## Proteins captured by the photoaffinity probe CQ83 from human HEK293T cell lysate

CQ83 is a photoreactive diazirine-alkyne probe built to find the protein targets of methyl bestatin, an analogue of the aminopeptidase inhibitor bestatin. Soluble lysate from human HEK293T cells was incubated with the probe and irradiated with UV light, which crosslinks the probe to the proteins it binds. The crosslinked proteins were then tagged with biotin by click chemistry and pulled down on streptavidin beads. The comparison is against lysate processed the same way without probe, so proteins enriched on the probe side are candidate binders.

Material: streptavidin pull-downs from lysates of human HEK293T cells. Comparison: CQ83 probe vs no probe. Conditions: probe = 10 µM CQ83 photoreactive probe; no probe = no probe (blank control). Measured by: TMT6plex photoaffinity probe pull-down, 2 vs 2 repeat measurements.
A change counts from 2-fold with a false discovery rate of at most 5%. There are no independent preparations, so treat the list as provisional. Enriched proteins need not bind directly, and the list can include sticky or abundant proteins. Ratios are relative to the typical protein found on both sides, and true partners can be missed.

Of 277 proteins compared, 8 were enriched.

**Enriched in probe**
Gene,Protein,Factor,Same direction in
LTA4H,Leukotriene A-4 hydrolase,7.2x,2/2
NPEPPS,Puromycin-sensitive aminopeptidase,6.5x,2/2
GFPT1,Glutamine--fructose-6-phosphate aminotransferase [isomerizing] 1,2.9x,2/2
DCTN1,Dynactin subunit 1,2.6x,2/2
NASP,Nuclear autoantigenic sperm protein,2.6x,2/2
HNRNPH3,Heterogeneous nuclear ribonucleoprotein H3,2x,2/2
MCMBP,Mini-chromosome maintenance complex-binding protein,2x,2/2
CAD,Multifunctional protein CAD,2x,2/2

The two most enriched proteins, leukotriene A-4 hydrolase and puromycin-sensitive aminopeptidase, are both zinc metalloaminopeptidases of the M1 family, a family that bestatin is known to inhibit. The weaker hits, such as CAD, GFPT1 and HNRNPH3, lack an obvious link to aminopeptidase activity and may be nonspecific captures. Labelling was done in cell lysate, not in living cells. The two replicates per condition are technical repeats, not independent biological samples.